## Glutathione synthetase (Gss), Mus musculus (entries 1 to 202 of 405)

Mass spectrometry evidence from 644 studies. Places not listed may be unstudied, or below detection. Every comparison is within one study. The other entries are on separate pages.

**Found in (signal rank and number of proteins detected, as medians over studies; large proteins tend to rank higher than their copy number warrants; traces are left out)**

  lens fiber cells [#66 of 2300 (1 study)]
  lens [#81 of 3100 (2 studies, 68 to 94)]
  kidney [#350 of 4600 (29 studies, middle half 290 to 530)]
  proximal colon [#440 of 5900 (1 study)]
  distal colon [#460 of 6000 (1 study)]
  urine [#230 of 1300 (2 studies, 190 to 270)]
  C2C12 cells [#560 of 7200 (1 study)]
  visceral adipose tissue [#540 of 6300 (2 studies, 210 to 880)]
  cortical astrocytes [#600 of 6500 (1 study)]
  colonic mucus [#290 of 1500 (1 study)]
  reprogrammed hepatocytes [#520 of 3800 (1 study)]
  kidney tubules [#660 of 6100 (2 studies, 520 to 800)]
  subcutaneous adipose tissue [#680 of 6200 (2 studies, 210 to 1100)]
  colon crypt stem cells [#350 of 1600 (1 study)]
  iKras PDAC cells [#630 of 5100 (1 study)]
  intestinal epithelial cells [#770 of 7300 (1 study)]
  jejunum [#610 of 4500 (4 studies, 440 to 980)]
  cecum [#600 of 4200 (1 study)]
  intestine [#720 of 6000 (4 studies, 240 to 1300)]
  colon absorptive progenitor cells [#380 of 1600 (1 study)]
  ileum [#580 of 3800 (2 studies, 430 to 740)]
  spermatocytes [#840 of 7000 (1 study)]
  thalamus [#960 of 8800 (1 study)]
  large intestine [#920 of 7300 (1 study)]
  C2C12 myoblasts [#450 of 1700 (1 study)]
  saliva [#590 of 2700 (1 study)]
  intestinal organoids [#760 of 4600 (3 studies, 560 to 950)]
  tenocytes [#900 of 6200 (1 study)]
  alveolar type 2 cells [#700 of 3700 (1 study)]
  liver [#790 of 4600 (92 studies, middle half 600 to 950)]
  colon enterocytes [#460 of 1500 (1 study)]
  nucleus pulposus [#800 of 4300 (1 study)]
  pluripotent stem cells [#1100 of 7000 (1 study)]
  blood plasma (Mus musculus with Candida albicans) [#280 of 450 (1 study)]
  blastocyst [#860 of 4300 (4 studies, 530 to 1100)]
  B16 cells [#990 of 5600 (1 study)]
  colon [#780 of 3300 (12 studies, middle half 550 to 960)]
  primary myoblasts [#1100 of 6000 (1 study)]
  GT1-7 cells [#850 of 3700 (1 study)]
  type II pneumocytes [#580 of 1600 (1 study)]
  MH22a cells [#1200 of 6300 (1 study)]
  astrocytes [#1200 of 6800 (2 studies, 800 to 1600)]
  kidney cortex [#620 of 1700 (2 studies, 310 to 930)]
  reticulocytes [#670 of 2000 (1 study)]
  nucleus accumbens [#1100 of 5400 (1 study)]
  Hepa 1-6 cells [#1200 of 6100 (2 studies, 940 to 1400)]
  ascites [#580 of 1500 (2 studies, 420 to 750)]
  kidney (Mus musculus with Mouse kidney parvovirus) [#730 of 2100 (1 study)]
  submandibular gland [#1000 of 3900 (1 study)]
  lung fibroblasts [#1400 of 7100 (1 study)]
  pancreatic cancer organoids [#1200 of 5100 (1 study)]
  pancreatic cancer cells [#1500 of 7100 (1 study)]
  midbrain [#1200 of 5100 (1 study)]
  C2C12 myotubes [#1100 of 3700 (4 studies, 490 to 1600)]
  gonadal white adipocytes [#1500 of 7600 (1 study)]
  forebrain [#1500 of 7600 (1 study)]
  small intestine epithelium [#1200 of 4200 (2 studies, 1100 to 1200)]
  spermatogonia [#1400 of 5900 (2 studies, 1200 to 1500)]
  stomach [#1600 of 7700 (3 studies, 1000 to 2100)]
  heart left ventricle [#1200 of 4600 (4 studies, 550 to 1700)]
  glomerulus [#1300 of 5100 (4 studies, 680 to 2700)]
  small intestine [#1400 of 6000 (2 studies, 560 to 2200)]
  neuroblastoma tumor [#1700 of 8200 (2 studies, 1400 to 1900)]
  embryonic fibroblasts [#1400 of 5500 (23 studies, middle half 1100 to 1900)]
  sciatic nerve [#1400 of 5500 (6 studies, 1000 to 2300)]
  pericytes [#1300 of 5000 (1 study)]
  lung [#1400 of 5700 (18 studies, middle half 860 to 1700)]
  fetal liver HSPCs [#1200 of 3800 (1 study)]
  brown adipose tissue [#1300 of 4600 (9 studies, middle half 860 to 1600)]
  cancer-associated fibroblasts [#1400 of 5500 (1 study)]
  sublingual gland [#1200 of 3900 (1 study)]
  intestinal crypts [#1200 of 4100 (1 study)]
  muscle stem cells [#1600 of 6900 (1 study)]
  colon (Mus musculus with Citrobacter rodentium) [#1300 of 4700 (1 study)]
  LM3 cells [#1500 of 5800 (1 study)]
  pancreatic islets [#1700 of 7200 (4 studies, 1400 to 3000)]
  gastruloids [#1400 of 5000 (1 study)]
  Paneth cells (Mus musculus with Salmonella enterica) [#1300 of 4600 (1 study)]
  Paneth cells [#1300 of 4600 (1 study)]
  LLC cells [#1500 of 5500 (1 study)]
  hepatocytes [#1400 of 5300 (4 studies, 920 to 2300)]
  B16-F10 cells [#1700 of 7400 (1 study)]
  right atrium [#1500 of 5500 (2 studies, 1400 to 1600)]
  prostate [#1100 of 3100 (2 studies, 960 to 1300)]
  skin fibroblasts [#1500 of 5400 (1 study)]
  diaphragm [#1600 of 6100 (1 study)]
  left atrium [#1500 of 5300 (2 studies, 1400 to 1600)]
  bone marrow-derived dendritic cells [#1200 of 3200 (1 study)]
  lung tumor-derived cells [#870 of 1800 (1 study)]
  striatum [#1600 of 5700 (7 studies, 1400 to 2900)]
  cortical cultures [#1400 of 4200 (1 study)]
  blood plasma [#680 of 1100 (3 studies, 270 to 780)]
  cortical cultures (Mus musculus with Human alphaherpesvirus 1) [#1300 of 4100 (1 study)]
  spinal cord [#1200 of 3300 (5 studies, 600 to 2200)]
  cerebrospinal fluid [#910 of 1800 (1 study)]
  AML12 cells [#1400 of 4100 (3 studies, 930 to 1400)]
  colon secretory progenitor cells [#730 of 1100 (1 study)]
  primary hepatocytes [#1500 of 4900 (2 studies, 610 to 2500)]
  splenic red pulp macrophages [#1800 of 6400 (1 study)]
  colon epithelial cells [#1500 of 4700 (5 studies, 890 to 2300)]
  fibroblasts [#1800 of 6400 (2 studies, 1600 to 1900)]
  corpus callosum [#1600 of 5100 (2 studies)]
  peripheral nerve [#1200 of 2900 (1 study)]
  right ventricle [#1600 of 4900 (3 studies, 1500 to 1800)]
  ventral tegmental area [#1300 of 3200 (1 study)]
  podocytes [#1700 of 5500 (2 studies, 1600 to 1700)]
  left ventricle [#1600 of 4800 (5 studies, 1400 to 2100)]
  glomeruli [#2300 of 9700 (1 study)]
  preosteoclasts [#1700 of 5600 (1 study)]
  calvarial osteoblasts [#1600 of 4800 (1 study)]
  immortalized bone marrow-derived macrophages [#1600 of 5100 (3 studies, 1500 to 2800)]
  morula [#1500 of 4300 (2 studies, 1400 to 1700)]
  cortico-hippocampal neurons [#1400 of 3800 (1 study)]
  heart infarct border zone [#1300 of 2900 (1 study)]
  sperm [#1500 of 4200 (3 studies, 1400 to 2000)]
  soleus muscle [#1600 of 4800 (5 studies, 1300 to 1800)]
  mammary tumor cells [#1200 of 2800 (2 studies, 1000 to 1400)]
  aorta [#1600 of 4400 (3 studies, 380 to 2100)]
  hypothalamus [#1800 of 6200 (6 studies, 920 to 2900)]
  late 1-cell embryo [#1700 of 5200 (2 studies)]
  late 2-cell embryo [#1700 of 5200 (2 studies, 1600 to 1800)]
  J774A.1 cells [#1800 of 5900 (1 study)]
  cortex [#1500 of 4200 (3 studies, 1200 to 2200)]
  brain [#1700 of 5200 (38 studies, middle half 1400 to 2100)]
  epididymal white adipose tissue [#1700 of 4800 (5 studies, 990 to 2100)]
  gonadal adipose tissue [#1900 of 6400 (1 study)]
  RAW264.7 cells [#1800 of 5700 (2 studies, 1600 to 2100)]
  cerebellum [#1900 of 5700 (8 studies, middle half 1600 to 2500)]
  gastrocnemius muscle [#1500 of 3800 (4 studies, 1300 to 2200)]
  bEnd.3 cells [#1800 of 5300 (2 studies)]
  adipose tissue [#2000 of 6500 (1 study)]
  N9 microglia [#2000 of 6300 (1 study)]
  spinal cord stem cell cultures [#2200 of 7700 (1 study)]
  cerebral cortex [#1900 of 5600 (12 studies, middle half 1300 to 2800)]
  osteoclasts [#1500 of 3400 (1 study)]
  bone marrow-derived macrophages [#2000 of 6200 (6 studies, 1800 to 3300)]
  immortalized macrophages [#1800 of 4900 (1 study)]
  prefrontal cortex [#1900 of 5600 (4 studies, 1300 to 2500)]
  thoracic aorta [#2300 of 7900 (1 study)]
  cultured microglia [#2200 of 7000 (1 study)]
  kidney glomerulus [#2500 of 8800 (1 study)]
  lung tumor [#1900 of 5000 (2 studies, 1600 to 2100)]
  heart [#1700 of 4200 (23 studies, middle half 1400 to 1800)]
  MII oocytes [#1900 of 5200 (2 studies)]
  NCU10K cells [#1600 of 3600 (1 study)]
  neural retina [#2100 of 6200 (2 studies, 1900 to 2300)]
  cortical thymic epithelial cells [#1400 of 2900 (1 study)]
  preMegE bone marrow progenitors [#1700 of 4200 (1 study)]
  mast cells [#2200 of 6600 (1 study)]
  small cell lung cancer cells [#2000 of 5700 (1 study)]
  naive CD4+ T cells [#1700 of 4200 (2 studies, 1700 to 1800)]
  renal proximal tubule cells [#1200 of 2000 (1 study)]
  embryonic stem cells [#2000 of 5300 (19 studies, middle half 1300 to 2600)]
  CLU177 cells [#1700 of 4100 (1 study)]
  hippocampus [#1800 of 4500 (36 studies, middle half 1500 to 2300)]
  preCFU-E bone marrow progenitors [#1800 of 4400 (1 study)]
  paw skin [#2300 of 6900 (2 studies, 1600 to 3000)]
  abscess interface (Mus musculus with Staphylococcus aureus) [#1300 of 2200 (1 study)]
  spinal cord neural stem cells [#2000 of 5400 (1 study)]
  pancreas [#2400 of 7400 (2 studies, 2300 to 2400)]
  spleen [#2200 of 6300 (12 studies, middle half 1800 to 2300)]
  rectus femoris muscle [#1400 of 2700 (1 study)]
  liver sinusoidal endothelial cells [#2200 of 6500 (1 study)]
  microglia [#2200 of 6100 (8 studies, middle half 1900 to 2700)]
  femur [#2200 of 6200 (1 study)]
  subcutaneous white adipose tissue [#2200 of 6100 (3 studies, 1200 to 2300)]
  retina [#1900 of 4500 (9 studies, middle half 1700 to 2100)]
  inhibitory forebrain neurons [#1800 of 3800 (1 study)]
  dorsal root ganglion [#2600 of 7900 (3 studies, 1700 to 3400)]
  T cells [#2300 of 6100 (3 studies, 1400 to 3100)]
  thymus [#2600 of 7800 (3 studies, 1900 to 2600)]
  colon epithelium (Mus musculus with Citrobacter rodentium) [#2300 of 6300 (1 study)]
  Th17 cells [#2000 of 4600 (2 studies, 1900 to 2000)]
  NIH-3T3 cells [#2000 of 4600 (6 studies, 1400 to 2700)]
  hepatoma cells [#2700 of 8600 (1 study)]
  forearm bone [#2400 of 6400 (1 study)]
  muscle [#1700 of 3500 (1 study)]
  NSC-34 cells [#2400 of 6300 (1 study)]
  KPK cells [#1800 of 3700 (1 study)]
  pelvis [#2400 of 6100 (1 study)]
  induced regulatory T cells [#1900 of 3800 (1 study)]
  round spermatids [#2400 of 6100 (2 studies, 2200 to 2600)]
  dentate gyrus granule cell layer [#1900 of 3700 (1 study)]
  ovary [#2600 of 6900 (2 studies, 2400 to 2800)]
  activated CD4+ T cells [#2100 of 4600 (2 studies, 1900 to 2400)]
  oocytes [#1900 of 3600 (2 studies, 1700 to 2000)]
  blood myeloid cells [#2400 of 6000 (1 study)]
  kidney abscess (Mus musculus with Staphylococcus aureus) [#1400 of 2100 (1 study)]
  BV-2 cells [#2500 of 6100 (4 studies, 1100 to 3900)]
  brain endothelial cells [#2100 of 4300 (5 studies, 1000 to 2600)]
  skeletal muscle [#2000 of 3700 (10 studies, middle half 1400 to 2400)]
  Hoxb8-derived macrophages [#2300 of 5100 (2 studies, 2000 to 2600)]
  MPC3 cells [#1600 of 2500 (1 study)]
  tibialis anterior muscle [#1800 of 3000 (1 study)]
  testis [#2500 of 5900 (7 studies, 2000 to 2900)]
  full-grown oocytes [#1900 of 3400 (1 study)]
  bone marrow [#2900 of 7600 (2 studies, 2800 to 3000)]
  neocortex [#2400 of 5100 (1 study)]
  spleen T cells [#1900 of 3300 (1 study)]
  cardiac outflow tract [#2700 of 6200 (1 study)]
  CD4+ T cells [#2800 of 7100 (7 studies, 2200 to 3000)]
  Th2 cells [#2900 of 7200 (2 studies, 2800 to 2900)]